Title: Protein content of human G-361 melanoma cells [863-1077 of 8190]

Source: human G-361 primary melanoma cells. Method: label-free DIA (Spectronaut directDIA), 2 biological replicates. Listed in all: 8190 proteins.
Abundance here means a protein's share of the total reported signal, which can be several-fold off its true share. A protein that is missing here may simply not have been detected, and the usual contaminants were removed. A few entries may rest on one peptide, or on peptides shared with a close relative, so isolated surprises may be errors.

PFDN4 | 0.023%
PDCD10 | 0.023%
MRTO4 | 0.023%
NDUFAB1 | 0.023%
HDAC2 | 0.023%
RTRAF | 0.023%
OCIAD1 | 0.023%
NUDT5 | 0.023%
TTYH3 | 0.023%
SUMO1 | 0.023%
AKR1A1 | 0.023%
SERF2 | 0.023%
SRSF10 | 0.023%
NNT | 0.023%
DECR1 | 0.023%
SUMF2 | 0.023%
LRRC47 | 0.023%
HS1BP3 | 0.023%
ITPA | 0.023%
VGF | 0.023%
NDUFS8 | 0.023%
CDV3 | 0.023%
TOLLIP | 0.023%
CCDC124 | 0.023%
AP3B1 | 0.023%
IARS2 | 0.023%
GORASP2 | 0.023%
MMUT | 0.023%
CYC1 | 0.023%
RAB14 | 0.023%
NFATC4 | 0.023%
HPRT1 | 0.023%
SCP2 | 0.023%
SNRPE | 0.023%
DDX18 | 0.023%
CSTF2T | 0.023%
LAP3 | 0.023%
CTSK | 0.023%
KPNA2 | 0.023%
DTD1 | 0.023%
TMEM263 | 0.023%
RPL37A | 0.022%
FKBP2 | 0.022%
DEK | 0.022%
AHCYL2 | 0.022%
HNRNPAB | 0.022%
TWF2 | 0.022%
CTSL | 0.022%
ENOPH1 | 0.022%
SNRPA1 | 0.022%
RRBP1 | 0.022%
SGTA | 0.022%
RBM8A | 0.022%
TIGAR | 0.022%
SEPTIN11 | 0.022%
PAFAH1B2 | 0.022%
FUS | 0.022%
AP1B1 | 0.022%
BTF3 | 0.022%
CYB5R1 | 0.022%
WIPI1 | 0.022%
FEN1 | 0.022%
AIMP1 | 0.022%
ESYT1 | 0.022%
GLB1 | 0.022%
NAPA | 0.022%
DDX42 | 0.022%
RO60 | 0.022%
NIT2 | 0.022%
NAGK | 0.022%
SNX9 | 0.022%
MYG1 | 0.022%
RANGAP1 | 0.022%
CHCHD3 | 0.022%
VAMP5 | 0.022%
ACAT1 | 0.022%
HTRA2 | 0.022%
KPNA6 | 0.022%
FKBP3 | 0.022%
RAB6B | 0.022%
CD44 | 0.022%
NMT1 | 0.021%
UCHL5 | 0.021%
ITGA10 | 0.021%
ATP5MK | 0.021%
EIF4EBP1 | 0.021%
EIF2A | 0.021%
AK3 | 0.021%
EIF3K | 0.021%
GGCT | 0.021%
HEXA | 0.021%
BCAP31 | 0.021%
TNPO1 | 0.021%
SNRPF | 0.021%
SRP14 | 0.021%
UGGT1 | 0.021%
GIPC1 | 0.021%
PDCD6IP | 0.021%
FUBP3 | 0.021%
DNAJA2 | 0.021%
APMAP | 0.021%
PGAM5 | 0.021%
LRPAP1 | 0.021%
AGPS | 0.021%
SLC27A3 | 0.021%
PSMB5 | 0.021%
NOP2 | 0.021%
NDUFA9 | 0.021%
TARDBP | 0.021%
PSMD13 | 0.021%
UFM1 | 0.021%
ARL6IP5 | 0.021%
CHMP1B | 0.021%
NDUFS1 | 0.021%
FAM120A | 0.021%
DNAJB11 | 0.021%
SSR1 | 0.021%
CACNG6 | 0.021%
JPT2 | 0.021%
GLS | 0.021%
GSS | 0.021%
GOT1 | 0.021%
SNCA | 0.021%
ELOC | 0.021%
SEC61B | 0.021%
COX6C | 0.02%
SF3A3 | 0.02%
SLC25A13 | 0.02%
PMPCA | 0.02%
ATP5PB | 0.02%
CSTF2 | 0.02%
SP140L | 0.02%
GRHPR | 0.02%
PAFAH1B1 | 0.02%
MAT2B | 0.02%
IFI16 | 0.02%
TMED10 | 0.02%
WASL | 0.02%
SLC25A11 | 0.02%
CMAS | 0.02%
PPA1 | 0.02%
RBX1 | 0.02%
LANCL1 | 0.02%
DHX15 | 0.02%
MLPH | 0.02%
CSNK2A1 | 0.02%
SRRM2 | 0.02%
NDUFB11 | 0.02%
RAMAC | 0.02%
EIF3D | 0.02%
SUCLA2 | 0.02%
OXSR1 | 0.02%
VAPA | 0.02%
MFF | 0.02%
CHP1 | 0.02%
ACTL6A | 0.02%
SRRT | 0.02%
DCTN2 | 0.02%
GNL3 | 0.02%
CDK5 | 0.02%
BRIX1 | 0.02%
MAGOHB | 0.02%
SDHB | 0.02%
UBA3 | 0.02%
RAB27A | 0.019%
VPS4B | 0.019%
ACTR3B | 0.019%
TSFM | 0.019%
GPX1 | 0.019%
TMPO | 0.019%
RAI1 | 0.019%
AP1M1 | 0.019%
UGP2 | 0.019%
GNS | 0.019%
DDX39A | 0.019%
EDF1 | 0.019%
SAMM50 | 0.019%
NDUFS7 | 0.019%
HK2 | 0.019%
MRPS7 | 0.019%
WBP2 | 0.019%
CD2AP | 0.019%
SNX1 | 0.019%
AMPD2 | 0.019%
UPF1 | 0.019%
MTDH | 0.019%
NSDHL | 0.019%
ANP32E | 0.019%
UBE2E1 | 0.019%
EIF3L | 0.019%
EIF4E | 0.019%
PAK2 | 0.019%
DAB2 | 0.019%
VCL | 0.019%
TMOD3 | 0.019%
ABRACL | 0.019%
CRKL | 0.019%
BOD1L1 | 0.019%
TPR | 0.019%
HACD3 | 0.019%
LGALS3BP | 0.019%
ANKRD36/ANKRD36C/ANKRD36B | 0.019%
GSTK1 | 0.019%
ACSL1 | 0.019%
DPP7 | 0.019%
SDCBP | 0.019%
TOMM34 | 0.019%
AIMP2 | 0.018%
PRPF4 | 0.018%
VPS35 | 0.018%
UQCRH | 0.018%
CSNK2B | 0.018%
BCLAF1 | 0.018%
NIPSNAP2 | 0.018%
CNPY2 | 0.018%